## VIT_13s0084g00050 – Cysteine proteinase inhibitor in Vitis vinifera

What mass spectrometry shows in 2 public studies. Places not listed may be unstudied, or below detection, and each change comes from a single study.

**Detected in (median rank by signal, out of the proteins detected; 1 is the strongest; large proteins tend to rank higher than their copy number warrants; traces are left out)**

* berry skin (Vitis vinifera with Vitis berlandieri with Vitis riparia)  rank 230 of 1000 (1 study)
* berry skin (Vitis vinifera with Vitis labrusca)  rank 260 of 820 (1 study)
* berry skin  rank 580 of 940 (1 study)
* leaf petiole  rank 1200 of 3900 (1 study)
* leaf petiole (Vitis vinifera with Grapevine red blotch virus)  rank 1500 of 4000 (1 study)